Title: Lysosomal-trafficking regulator (LYST), Homo sapiens

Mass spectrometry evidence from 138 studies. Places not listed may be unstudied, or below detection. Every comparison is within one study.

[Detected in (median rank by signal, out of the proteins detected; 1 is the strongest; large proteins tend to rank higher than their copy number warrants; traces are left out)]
monocyte-derived mature dendritic cells  #78 of 3900 (1 study)
THP-1 macrophages (Homo sapiens with Vaccinia virus)  #260 of 7200 (1 study)
stool  #180 of 370 (1 study)
UPMD2 cells  #560 of 3200 (1 study)
MEL202 R625G-DEG cells  #960 of 7900 (1 study)
mature monocyte-derived dendritic cells (Homo sapiens with human herpesvirus 2)  #900 of 3800 (1 study)
blood platelets  #1300 of 4100 (1 study)
MO3.13 cells  #930 of 2000 (1 study)
WM239A cells  #2000 of 7200 (1 study)
melanoma  #2100 of 7400 (2 studies, 1900 to 2200)
monocyte-derived mature dendritic cells (Homo sapiens with Human alphaherpesvirus 2)  #1500 of 3900 (1 study)
THP-1 macrophages  #1800 of 5100 (4 studies, 240 to 3400)
OCI-AML2 cells  #1900 of 5200 (2 studies, 1800 to 2000)
OCI-AML3 cells  #1900 of 5200 (2 studies, 1800 to 1900)
D283 Med cells  #2600 of 9600 (1 study)
prostate tumor xenograft  #1000 of 1500 (1 study)
SEM cells  #2500 of 8100 (1 study)
heart left ventricle  #1800 of 4000 (2 studies, 550 to 3000)
blood neutrophils  #1800 of 3900 (8 studies, middle half 1500 to 2100)
HGEK-16 gingival keratinocytes (Homo sapiens with Aggregatibacter aphrophilus with Aggregatibacter actinomycetemcomitans)  #1600 of 3300 (1 study)
SKM-1 cells  #2300 of 6000 (1 study)
THP-1 cells  #2400 of 6000 (11 studies, middle half 1600 to 2800)
OCI-AML5 cells  #2400 of 5900 (1 study)
iPSC-derived dopaminergic neurons  #2900 of 8800 (1 study)
ML-2 cells  #2400 of 5800 (1 study)
gingival fibroblasts (Homo sapiens with Human alphaherpesvirus 1)  #2300 of 5200 (1 study)
HGEK-16 gingival keratinocytes (Homo sapiens with Aggregatibacter actinomycetemcomitans)  #1800 of 3300 (1 study)
SIG-M5 cells  #2400 of 5800 (1 study)
MM6 cells  #2500 of 5900 (1 study)
RCC4 cells  #2600 of 6300 (1 study)
HGEK-16 gingival keratinocytes  #1800 of 3100 (1 study)
Mono-Mac-6 cells  #2600 of 6000 (1 study)
neutrophils  #1900 of 3200 (3 studies, 1600 to 2900)
glioma stem cells  #3200 of 8500 (2 studies, 2400 to 4000)
mesangial cells  #2800 of 6800 (1 study)
skeletal muscle  #2300 of 4600 (2 studies, 2200 to 2500)
low-density neutrophils  #2000 of 3200 (1 study)
Kasumi-1 cells  #2600 of 5000 (2 studies, 2100 to 3000)
HGEK-16 gingival keratinocytes (Homo sapiens with Aggregatibacter aphrophilus)  #2100 of 3300 (1 study)
platelets  #2000 of 3100 (1 study)
AML cells  #2900 of 6000 (3 studies, 700 to 4000)
monocyte-derived mature dendritic cells (Homo sapiens with Human alphaherpesvirus 1)  #2300 of 3900 (1 study)
iPSC-derived macrophages  #2900 of 6100 (2 studies, 1500 to 4300)
PANC-1 cells  #3500 of 8500 (2 studies, 1400 to 5600)
medulloblastoma  #3300 of 7700 (2 studies, 1000 to 5600)
intermediate monocytes  #2500 of 4100 (1 study)
prefrontal cortex  #3600 of 8500 (1 study)
SK-MEL-28 cells  #4000 of 11000 (1 study)
K029A cells  #3100 of 6600 (1 study)
PL-21 cells  #3000 of 5700 (1 study)
iPSC-derived astrocytes (Homo sapiens with JC polyomavirus)  #3500 of 7600 (1 study)
peripheral blood AML blasts  #3100 of 5500 (1 study)
monocytes  #2600 of 3900 (1 study)
U937 cells  #3200 of 5800 (5 studies, 1900 to 4400)
macrophages  #2700 of 3900 (1 study)
EOL-1 cells  #3300 of 5900 (1 study)
PLB-985 cells  #3300 of 5900 (1 study)
valve interstitial cells  #3800 of 7600 (1 study)
MOLM-13 cells  #3800 of 7600 (2 studies, 3000 to 4600)
MV4-11 cells  #3600 of 6700 (3 studies, 2800 to 4600)
organotypic epidermis  #3600 of 6700 (1 study)
peripheral blood leukemia cells  #3400 of 5600 (2 studies, 3200 to 3600)
THP-1 cells (Homo sapiens with Semliki Forest virus)  #3200 of 4900 (1 study)
peripheral blood mononuclear cells  #3600 of 5900 (3 studies, 1600 to 3600)
pelvis bone marrow  #3400 of 5500 (1 study)
SK-MEL-239 cells  #3200 of 4700 (1 study)
temporal cortex  #3500 of 5300 (1 study)
iPSC-derived retinal pigment epithelium  #4200 of 7600 (1 study)
vertebra bone marrow  #3600 of 5400 (1 study)
induced neurons  #3900 of 6200 (3 studies, 2200 to 4700)
iPSC-derived neurons  #4400 of 8200 (2 studies, 4300 to 4600)
cerebral organoids  #4400 of 7800 (1 study)
vertebra  #3700 of 5700 (1 study)
pelvis  #3700 of 5400 (1 study)
white matter  #4100 of 6900 (1 study)
synovial membrane  #4200 of 7000 (1 study)
SK-N-BE(2) cells  #3900 of 6000 (1 study)
HFFF-TERT fibroblasts (Homo sapiens with Vaccinia virus)  #3900 of 5800 (1 study)
kidney tubular epithelial cells  #4900 of 9200 (1 study)
iPSC-derived microglia  #4100 of 6500 (1 study)
CD34+ hematopoietic stem/progenitor cells  #4300 of 7000 (1 study)
HFFF-TERT fibroblasts (Homo sapiens with human cytomegalovirus)  #4500 of 7300 (1 study)
mesenchymal stem cells  #4300 of 6300 (1 study)
U1 cells (Homo sapiens with Human immunodeficiency virus 1)  #4400 of 6400 (1 study)
HFFF-TERT fibroblasts  #4600 of 6900 (2 studies, 3600 to 5600)
endothelial colony forming cells  #5100 of 8300 (1 study)
lung  #5600 of 9800 (2 studies, 4800 to 6400)
Ewing sarcoma cells  #4800 of 7300 (1 study)
BT-549 cells  #4700 of 7000 (1 study)
U2OS cells  #5300 of 8700 (1 study)
urothelial cells  #5100 of 7500 (1 study)
cultured cancer cells  #5500 of 8300 (1 study)
TT cells  #5500 of 8100 (1 study)
medulloblastoma tumor  #5700 of 8300 (1 study)
1321N1 cells  #6600 of 11000 (1 study)
HEK293 cells  #6400 of 9900 (2 studies, 5400 to 7400)
HCT116 cells  #6800 of 11000 (1 study)
LS180 cells  #7000 of 11000 (1 study)
MDA-MB-468 cells  #7400 of 11000 (1 study)

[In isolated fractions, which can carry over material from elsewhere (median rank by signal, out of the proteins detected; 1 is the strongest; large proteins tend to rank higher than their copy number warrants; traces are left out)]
metastatic melanoma tissue, extracellular vesicles  #990 of 6000 (1 study)

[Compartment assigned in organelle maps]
cytosol  NCI-H2009 cells, SGBS preadipocytes

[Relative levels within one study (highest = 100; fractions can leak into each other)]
skin cancer cell lines 100, central nervous system cancer cell lines 46, urinary tract cancer cells 35, breast cancer cell lines 34, down to prostate cancer cell lines 14
BT-549 cells 100, HCC1937 cells 69, HCC1954 cells 60, HCC1569 cells 54, down to SK-BR-3 cells 27
HCC1419 cells 100, MDA-MB-157 cells 87, HCC1143 cells 69, BT-20 cells 66, down to MCF7 cells 32
OCI-AML3 cells 100, OCI-AML2 cells 87, THP-1 cells 73, SKM-1 cells 71, down to KG-1 cells 5
SH-4 cells 100, SK-MEL-3 cells 68, SK-MEL-1 cells 67, G-361 cells 29, down to RPMI-7951 cells 14
TMD5 cells 100, Kasumi-10 cells 47, HPB-ALL cells 43, LC4-1 cells 39, down to PEER cells 9

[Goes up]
AOX expression in COX6B1 knockout vs COX6B1 knockout — human HEK293 cells — 1.8-fold (n=3)
replicative senescent vs proliferative, both ATP-supplemented — NP-40-insoluble fraction of human IMR90 lung fibroblasts — 2.6-fold (n=4)
Ngn2-induced neurons (18 days) vs hiPSCs — human hiPSC-derived Ngn2-induced neurons vs human hiPSCs — 6.2-fold (n=2)
day 1 vs day 0 of neuronal differentiation — H9 human embryonic stem cells differentiating into induced neurons by NGN2 induction — 2.7-fold (n=2)
day 2 vs day 0 of neuronal differentiation — H9 human embryonic stem cells differentiating into induced neurons by NGN2 induction — 6.3-fold (n=2)
day 4 vs day 0 of neuronal differentiation — H9 human embryonic stem cells differentiating into induced neurons by NGN2 induction — 8.3-fold (n=2)
day 6 vs day 0 of neuronal differentiation — H9 human embryonic stem cells differentiating into induced neurons by NGN2 induction — 7.9-fold (n=2); this study has 3 more such comparisons
9 days of differentiation vs undifferentiated iPSCs — human iPSC-derived NGN2-induced glial-free excitatory neurons (igNeurons) differentiated from iPSCs — quantified only in Day 9 (n=3)
day 40 neurons vs undifferentiated iPSCs — human iPSC-derived NGN2-induced glial-free excitatory neurons (igNeurons) differentiated from iPSCs — quantified only in Day 40 (n=3)
day 7 of neuronal induction vs undifferentiated iPSCs — human iPSC-derived cells carrying doxycycline-inducible NGN2, cultured feeder-free — quantified only in Day 7 neurons (n=3)
day 14 of neuronal induction vs undifferentiated iPSCs — human iPSC-derived cells carrying doxycycline-inducible NGN2, cultured feeder-free — quantified only in Day 14 neurons (n=3)
differentiation day 2 (48 h) vs proliferating myoblasts (day -1) — immortalized human KM155C25 skeletal muscle satellite cells — 1.4-fold (n=3)
compound T (48 h) vs DMSO — human PC3 cells — 1.6-fold (n=3)
differentiation for 10 days vs undifferentiated, wild type — human SH-SY5Y neuroblastoma cells — 1.8-fold (n=3)
early-onset Alzheimer's disease vs age-matched cognitively unimpaired younger controls — post-mortem middle temporal lobe grey matter from human donors — 1.7-fold (n=11)

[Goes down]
EBV infection (4 days) vs uninfected — primary B cells isolated from human peripheral blood and cultured — 2.4-fold (n=3)
EBV infection (7 days) vs uninfected — primary B cells isolated from human peripheral blood and cultured — 2.7-fold (n=3)
EBV infection (14 days) vs uninfected — primary B cells isolated from human peripheral blood and cultured — 2.9-fold (n=3)
EBV infection (28 days) vs uninfected — primary B cells isolated from human peripheral blood and cultured — 2.7-fold (n=3)
ARDS vs healthy control — sorted CD14++CD16- classical blood monocytes of adults — 5.5-fold (n=4)
embryoid body differentiation vs undifferentiated stem cells — embryoid bodies differentiated from human HS980 embryonic stem cells vs human HS980 embryonic stem cells — 1.5-fold (n=3)
MG132 (from 2 h after infection) vs no MG132, in vaccinia virus infection at 12 h — human HFFF-TERT fibroblasts — 1.3-fold (n=3)
DMAG-17 (3 days) vs untreated — proliferative early-passage human IMR90 lung fibroblasts — 2.3-fold (n=3)
iPSC 201B7 vs parental dermal fibroblasts — human induced pluripotent stem cells 201B7 vs human dermal fibroblasts HDF1388 in culture — quantified only in Fibroblasts (n=3)
day 7 of neuronal differentiation vs undifferentiated iPSCs — human KOLF2.1J iPSCs differentiated into neurons in culture — 2.5-fold (n=5)
day 10 of neuronal differentiation vs undifferentiated iPSCs — human KOLF2.1J iPSCs differentiated into neurons in culture — 1.9-fold (n=5)
day 14 of neuronal differentiation vs undifferentiated iPSCs — human KOLF2.1J iPSCs differentiated into neurons in culture — 2.9-fold (n=5)
day 21 of neuronal differentiation vs undifferentiated iPSCs — human KOLF2.1J iPSCs differentiated into neurons in culture — 2.4-fold (n=5)
day 28 of neuronal differentiation vs undifferentiated iPSCs — human KOLF2.1J iPSCs differentiated into neurons in culture — 5-fold (n=5)
erdafitinib-resistant vs parental — human JMSU1 bladder cancer cells — 1.6-fold (n=3)
chronic BRAF-inhibitor resistant vs parental, both DMSO-treated — human K029A melanoma cells — 6.6-fold (n=3)
CL1-5 cell line vs CL1-0 cell line — membrane proteins from human lung adenocarcinoma cell lines — 1.7-fold (n=3)
M1 macrophages vs monocytes — monocyte-derived myeloid cells from healthy human blood donors vs monocytes from healthy human blood donors — 2.2-fold (n=3)
M2 macrophages vs monocytes — monocyte-derived myeloid cells from healthy human blood donors vs monocytes from healthy human blood donors — 2.3-fold (n=3)
PMA-differentiated M0 macrophages vs undifferentiated THP-1 monocytes — PMA-differentiated human THP-1 macrophages vs human THP-1 cells — 2-fold (n=3)

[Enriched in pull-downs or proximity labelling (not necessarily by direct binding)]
TurboID-TMEM192 vs cytosolic TurboID-NES, both after starvation and replenishment — streptavidin pull-downs of biotinylated proteins from human Flp-In T-REx 293 cells expressing TurboID fusions — quantified only in TMEM192 replenished (n=3)
biotin-labelled surface pull-down vs no-biotin control — surface-biotinylated proteins from human U-87 MG glioblastoma cells — quantified only in U87 biotin (n=3)

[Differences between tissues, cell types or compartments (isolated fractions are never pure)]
nucleus vs cytosol, resting cells — Homo sapiens CD4+ T cells — 2.2-fold lower (n=3)
membrane/organelle fraction vs cytosol, resting cells — Homo sapiens CD4+ T cells — 1.5-fold lower (n=3)

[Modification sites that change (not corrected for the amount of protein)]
S1054 phosphorylation (Q99698): 10% serum (10 min) vs untreated — human cardiac myocytes (HCM) in culture — 1.9-fold higher (n=4)
S1225 phosphorylation (Q99698): CRP-XL (10 µg/ml, 5 min) vs resting — washed blood platelets from healthy adult volunteers — 1.4-fold lower (n=5)
S1509 phosphorylation (Q99698): CRP-XL (10 µg/ml, 5 min) vs resting — washed blood platelets from healthy adult volunteers — 1.8-fold higher (n=5)
S2105 phosphorylation (Q99698): vvDD-IL2 vaccinia virus infection vs mock — human PANC-1 pancreatic carcinoma cells — 1.4-fold lower (n=4)
S2128 phosphorylation (Q99698): MRTX1257 (24 h) vs DMSO — human MIA PaCa-2 pancreatic cancer cells — 1.4-fold higher (n=4)
S2128 phosphorylation (Q99698): SCF (30 min) vs untreated — human skin-derived mast cells cultured from skin — 1.8-fold lower (n=3)
S2128 phosphorylation (Q99698): SCF (30 min) vs untreated — human skin-derived mast cells cultured from foreskin tissue — 1.8-fold lower (n=3)
S2149 phosphorylation (Q99698): SCF (30 min) vs untreated — human skin-derived mast cells cultured from skin — 1.6-fold lower (n=3)
S2149 phosphorylation (Q99698): SCF (30 min) vs untreated — human skin-derived mast cells cultured from foreskin tissue — 1.6-fold lower (n=3)
S2149 phosphorylation (Q99698): lipid-tethered Siglec-9 glycopolypeptide vs vehicle, both with LPS for 5 min — CMAS knockout THP-1 macrophages stimulated with LPS — 2.2-fold higher (n=3)
S2152 phosphorylation (Q99698): SCF (30 min) vs untreated — human skin-derived mast cells cultured from skin — 2.1-fold lower (n=3)
S2152 phosphorylation (Q99698): SCF (30 min) vs untreated — human skin-derived mast cells cultured from foreskin tissue — 2.1-fold lower (n=3)
S2152 phosphorylation (Q99698): lipid-tethered Siglec-9 glycopolypeptide vs vehicle, both with LPS for 5 min — CMAS knockout THP-1 macrophages stimulated with LPS — 2.2-fold lower (n=3)
S2217 phosphorylation (Q99698): SCF (8 min) vs untreated — human skin-derived mast cells cultured from skin — quantified only in SCF 8 min (n=3)
S2217 phosphorylation (Q99698): SCF (8 min) vs untreated — human skin-derived mast cells cultured from foreskin tissue — quantified only in SCF 8 min (n=3)
S2245 phosphorylation (Q99698): 10% serum (10 min) vs untreated — human HaCaT cells — 9.3-fold lower (n=4)
S2264 phosphorylation (Q99698): SCF (8 min) vs untreated — human skin-derived mast cells cultured from skin — 1.7-fold higher (n=3)
S2264 phosphorylation (Q99698): SCF (30 min) vs untreated — human skin-derived mast cells cultured from skin — 1.9-fold higher (n=3)
S2264 phosphorylation (Q99698): SCF (8 min) vs untreated — human skin-derived mast cells cultured from foreskin tissue — 1.7-fold higher (n=3)
S2264 phosphorylation (Q99698): SCF (30 min) vs untreated — human skin-derived mast cells cultured from foreskin tissue — 1.9-fold higher (n=3)
S2627 phosphorylation (Q99698): 10% serum (10 min) vs untreated — human cardiac myocytes (HCM) in culture — 2.3-fold higher (n=4)
S2627 phosphorylation (Q99698): 10% serum (10 min) vs untreated — human HaCaT cells — 12-fold higher (n=4)
S2627 phosphorylation (Q99698): 10% serum (10 min) vs untreated — human MIA PaCa-2 cells — 12-fold higher (n=4)
S2627 phosphorylation (Q99698): 10% serum (10 min) vs untreated — human ML-1 cells — 1.7-fold higher (n=4)
S2676 phosphorylation (Q99698): SCF (8 min) vs untreated — human skin-derived mast cells cultured from skin — 2.7-fold lower (n=3)
S2676 phosphorylation (Q99698): SCF (30 min) vs untreated — human skin-derived mast cells cultured from skin — 3.8-fold lower (n=3)
S2676 phosphorylation (Q99698): SCF (8 min) vs untreated — human skin-derived mast cells cultured from foreskin tissue — 2.7-fold lower (n=3)
S2676 phosphorylation (Q99698): SCF (30 min) vs untreated — human skin-derived mast cells cultured from foreskin tissue — 3.8-fold lower (n=3)